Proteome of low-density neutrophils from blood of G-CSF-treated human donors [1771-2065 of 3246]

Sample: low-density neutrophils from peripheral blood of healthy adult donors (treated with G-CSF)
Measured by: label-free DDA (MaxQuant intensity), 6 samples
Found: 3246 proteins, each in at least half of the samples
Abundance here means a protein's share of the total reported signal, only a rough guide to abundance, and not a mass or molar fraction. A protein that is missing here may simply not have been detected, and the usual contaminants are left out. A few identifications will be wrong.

1771. PIP4P2 [41 ppm]
1772. PDE12 [41 ppm]
1773. BROX [41 ppm]
1774. NDUFA5 [41 ppm]
1775. SOD1 [41 ppm]
1776. VAMP3/VAMP2 [40 ppm]
1777. DDX23 [40 ppm]
1778. STRN [40 ppm]
1779. RNF213 [40 ppm]
1780. RFLNB [40 ppm]
1781. SLC25A20 [40 ppm, seen in 5 of 6]
1782. G3BP2 [40 ppm]
1783. MRE11 [40 ppm]
1784. PAFAH1B3 [40 ppm]
1785. TBCD [40 ppm]
1786. RFC4 [40 ppm]
1787. PRPF38A [40 ppm]
1788. GMPR2 [39 ppm]
1789. GNG2 [39 ppm]
1790. MBOAT2 [39 ppm]
1791. PIN4 [39 ppm]
1792. BCCIP [39 ppm, seen in 5 of 6]
1793. PRKACA [39 ppm]
1794. UMPS [39 ppm]
1795. COPS5 [39 ppm]
1796. PIN1 [39 ppm]
1797. EPS15 [39 ppm]
1798. SNX18 [39 ppm]
1799. SUCLG1 [39 ppm]
1800. UFD1 [39 ppm]
1801. RPS6KA3 [39 ppm]
1802. TBXAS1 [39 ppm]
1803. RAP2B [39 ppm]
1804. EXOC7 [39 ppm]
1805. TOLLIP [39 ppm]
1806. ARF5 [39 ppm]
1807. MAGT1 [38 ppm]
1808. TIMM13 [38 ppm]
1809. TBC1D15 [38 ppm]
1810. AIMP2 [38 ppm]
1811. NUDT5 [38 ppm]
1812. PPP6C [38 ppm]
1813. NDUFB8 [38 ppm]
1814. DR1 [38 ppm]
1815. PSMD9 [38 ppm]
1816. UBTF [38 ppm]
1817. CUL4A [38 ppm]
1818. EVI2B [38 ppm]
1819. PIGT [38 ppm]
1820. QPCT [38 ppm, seen in 5 of 6]
1821. ATL2 [38 ppm]
1822. RIC8A [37 ppm]
1823. GALE [37 ppm]
1824. PAXX [37 ppm]
1825. HGS [37 ppm]
1826. TYMS [37 ppm]
1827. CUTA [37 ppm]
1828. CLEC16A [37 ppm]
1829. GID8 [37 ppm]
1830. LTB4R [37 ppm]
1831. RIPOR2 [37 ppm]
1832. CUL3 [37 ppm]
1833. ARMC8 [37 ppm]
1834. PICALM [37 ppm]
1835. GCC2 [37 ppm]
1836. TRIR [37 ppm]
1837. PPP1R18 [37 ppm]
1838. NDUFB4 [37 ppm, seen in 5 of 6]
1839. GGPS1 [36 ppm]
1840. ETFDH [36 ppm]
1841. OXCT1 [36 ppm]
1842. TRABD [36 ppm]
1843. PSMF1 [36 ppm]
1844. SHMT1 [36 ppm]
1845. UBA5 [36 ppm, seen in 5 of 6]
1846. ATP8B4 [36 ppm]
1847. BCAS2 [36 ppm]
1848. METAP1 [36 ppm]
1849. OGT [36 ppm]
1850. DEGS1 [36 ppm]
1851. RAP1GDS1 [36 ppm]
1852. ATXN10 [36 ppm]
1853. TSG101 [36 ppm]
1854. CSTF2/CSTF2T [36 ppm]
1855. KIF15 [35 ppm]
1856. SRSF11 [35 ppm]
1857. DENR [35 ppm]
1858. LANCL1 [35 ppm]
1859. AP2S1 [35 ppm]
1860. PFDN2 [35 ppm]
1861. SVIP [35 ppm]
1862. THOC6 [35 ppm]
1863. MS4A3 [35 ppm]
1864. PDE4DIP [35 ppm, seen in 3 of 6]
1865. TUBGCP3 [35 ppm]
1866. CRNKL1 [35 ppm]
1867. DYNLL2 [35 ppm]
1868. CLTB [35 ppm, seen in 5 of 6]
1869. ACP1 [35 ppm]
1870. GNA13 [35 ppm]
1871. AK3 [35 ppm, seen in 5 of 6]
1872. FLI1 [35 ppm]
1873. ACSS1 [34 ppm]
1874. GORASP2 [34 ppm]
1875. PCNP [34 ppm, seen in 5 of 6]
1876. CD14 [34 ppm]
1877. PFDN4 [34 ppm, seen in 5 of 6]
1878. IL17RA [34 ppm]
1879. ASL [34 ppm, seen in 5 of 6]
1880. PCYT2 [34 ppm, seen in 5 of 6]
1881. TM9SF4 [34 ppm]
1882. IDH3B [34 ppm]
1883. IMPA2 [34 ppm]
1884. GTPBP4 [34 ppm, seen in 5 of 6]
1885. IL18 [34 ppm]
1886. DRAP1 [34 ppm]
1887. GCDH [34 ppm]
1888. ARMT1 [34 ppm]
1889. NIT1 [34 ppm]
1890. PBDC1 [34 ppm, seen in 5 of 6]
1891. DIP2B [34 ppm, seen in 5 of 6]
1892. PRPF4 [34 ppm]
1893. FBXO6 [34 ppm]
1894. ARID3A [34 ppm]
1895. IPO8 [34 ppm]
1896. GNAS [33 ppm]
1897. VPS11 [33 ppm]
1898. RNASEH2C [33 ppm]
1899. RIPK1 [33 ppm]
1900. CDK11B/CDK11A [33 ppm]
1901. PPP1CC [33 ppm]
1902. PPP1R14B [33 ppm]
1903. MRPL47 [33 ppm]
1904. SAMM50 [33 ppm, seen in 5 of 6]
1905. DNAH10 [33 ppm, seen in 4 of 6]
1906. ABCF2 [33 ppm]
1907. HTATIP2 [33 ppm]
1908. PDCD5 [33 ppm, seen in 5 of 6]
1909. LRRC47 [33 ppm]
1910. TBC1D2B [33 ppm, seen in 5 of 6]
1911. PRPF31 [33 ppm]
1912. UBE2O [33 ppm]
1913. PPP2R1B [33 ppm]
1914. SCAMP1 [33 ppm, seen in 5 of 6]
1915. UQCR10 [33 ppm, seen in 5 of 6]
1916. GRHPR [32 ppm]
1917. PRRC1 [32 ppm]
1918. RCOR1 [32 ppm]
1919. RBM22 [32 ppm]
1920. H1-0 [32 ppm, seen in 5 of 6]
1921. GABPA [32 ppm]
1922. ENOPH1 [32 ppm]
1923. DAGLB [32 ppm]
1924. DIS3 [32 ppm]
1925. RPA3 [32 ppm, seen in 5 of 6]
1926. SELENOF [32 ppm, seen in 5 of 6]
1927. MIX23 [32 ppm, seen in 5 of 6]
1928. STXBP3 [32 ppm]
1929. ANTXR2 [32 ppm]
1930. HSDL2 [32 ppm, seen in 5 of 6]
1931. ABHD10 [32 ppm]
1932. GATAD2A [32 ppm]
1933. UBA3 [32 ppm]
1934. CXorf38 [32 ppm]
1935. ADRM1 [32 ppm, seen in 4 of 6]
1936. SGK3 [32 ppm]
1937. RTCA [31 ppm]
1938. DCTPP1 [31 ppm, seen in 5 of 6]
1939. LYAR [31 ppm]
1940. C5AR1 [31 ppm]
1941. DPP9 [31 ppm]
1942. CPSF3 [31 ppm]
1943. BOD1L1 [31 ppm]
1944. SRA1 [31 ppm, seen in 5 of 6]
1945. NRBP1 [31 ppm]
1946. MAPK3 [31 ppm]
1947. TUBB2B/TUBB2A [31 ppm, seen in 5 of 6]
1948. B4GALT5 [31 ppm]
1949. ARHGAP30 [31 ppm]
1950. CSTF1 [31 ppm]
1951. HEBP1 [31 ppm]
1952. HDGFL2 [31 ppm]
1953. RBM17 [31 ppm]
1954. TRAPPC3 [31 ppm, seen in 5 of 6]
1955. ISOC2 [31 ppm]
1956. PPP4C [31 ppm]
1957. CSNK1A1/CSNK1A1L [30 ppm]
1958. GAS7 [30 ppm]
1959. EDF1 [30 ppm, seen in 4 of 6]
1960. BRD4 [30 ppm]
1961. MIEN1 [30 ppm]
1962. FNTA [30 ppm]
1963. SNW1 [30 ppm]
1964. SNAPIN [30 ppm]
1965. SNAP29 [30 ppm, seen in 5 of 6]
1966. SCPEP1 [30 ppm, seen in 5 of 6]
1967. OSCAR [30 ppm]
1968. DIAPH2 [30 ppm]
1969. ALG5 [30 ppm]
1970. SYMPK [30 ppm]
1971. CLC [30 ppm, seen in 4 of 6]
1972. FAF2 [30 ppm]
1973. AGTPBP1 [30 ppm]
1974. SUMO1 [30 ppm, seen in 5 of 6]
1975. CAMK2G [30 ppm]
1976. CHMP6 [30 ppm]
1977. KPNA2 [30 ppm]
1978. GLS [30 ppm]
1979. CD93 [30 ppm]
1980. LILRA2 [30 ppm]
1981. TRADD [29 ppm]
1982. TUBB6 [29 ppm]
1983. CNOT9 [29 ppm]
1984. SRRM1 [29 ppm]
1985. TMED4 [29 ppm]
1986. RABL6 [29 ppm]
1987. TMEM43 [29 ppm]
1988. MAVS [29 ppm]
1989. PLRG1 [29 ppm]
1990. PLD1 [29 ppm]
1991. SF3B5 [29 ppm, seen in 5 of 6]
1992. COMMD9 [29 ppm]
1993. SH3GLB1 [29 ppm]
1994. PTX3 [29 ppm]
1995. SLC4A1AP [29 ppm]
1996. DARS2 [29 ppm]
1997. MRI1 [29 ppm]
1998. VAC14 [29 ppm]
1999. DRG2 [29 ppm]
2000. GFM1 [28 ppm, seen in 5 of 6]
2001. YY1 [28 ppm]
2002. TRIM21 [28 ppm]
2003. NAE1 [28 ppm]
2004. LPGAT1 [28 ppm]
2005. MOSPD2 [28 ppm]
2006. SIGLEC9 [28 ppm]
2007. STIM1 [28 ppm]
2008. ILKAP [28 ppm]
2009. APP [28 ppm]
2010. HSBP1 [28 ppm]
2011. SH3GL1 [28 ppm]
2012. NOP2 [28 ppm]
2013. EML3 [28 ppm]
2014. GNG10/DNAJC25 [28 ppm, seen in 5 of 6]
2015. GLTP [28 ppm]
2016. RBM4/RBM4B [28 ppm]
2017. DPY30 [28 ppm, seen in 4 of 6]
2018. CGGBP1 [28 ppm]
2019. GOLPH3 [28 ppm]
2020. LAMTOR5 [27 ppm]
2021. CPSF7 [27 ppm, seen in 5 of 6]
2022. LYST [27 ppm]
2023. NUDT1 [27 ppm]
2024. LAMTOR3 [27 ppm, seen in 4 of 6]
2025. EXOC5 [27 ppm]
2026. IKBIP [27 ppm, seen in 5 of 6]
2027. NFU1 [27 ppm, seen in 5 of 6]
2028. FAM114A2 [27 ppm]
2029. IKBKB [27 ppm]
2030. ATP2B4/ATP2B1 [27 ppm]
2031. CHMP1A [27 ppm]
2032. CASP10 [27 ppm]
2033. DSP [27 ppm, seen in 4 of 6]
2034. TYROBP [27 ppm, seen in 5 of 6]
2035. CISD2 [27 ppm]
2036. HIP1 [27 ppm]
2037. BTF3L4 [27 ppm]
2038. PFDN6 [27 ppm]
2039. POGLUT3 [27 ppm]
2040. KBTBD11 [26 ppm]
2041. LITAF [26 ppm]
2042. ACTBL2 [26 ppm, seen in 5 of 6]
2043. CNP [26 ppm]
2044. SETD3 [26 ppm]
2045. CHMP1B [26 ppm]
2046. OS9 [26 ppm]
2047. GOLGA4 [26 ppm, seen in 5 of 6]
2048. MOB3A [26 ppm]
2049. UBE2G1 [26 ppm]
2050. DPP7 [26 ppm]
2051. RBBP5 [26 ppm, seen in 5 of 6]
2052. DPYD [26 ppm]
2053. DAP3 [26 ppm]
2054. LSM4 [26 ppm, seen in 3 of 6]
2055. YKT6 [26 ppm]
2056. GGCT [26 ppm]
2057. ABI1 [26 ppm]
2058. NUP88 [26 ppm]
2059. DHFR [26 ppm]
2060. ARHGEF18 [26 ppm, seen in 5 of 6]
2061. EXOC2 [26 ppm, seen in 5 of 6]
2062. HIKESHI [26 ppm]
2063. ISY1 [26 ppm]
2064. PTRHD1 [26 ppm]
2065. WASHC2A [26 ppm]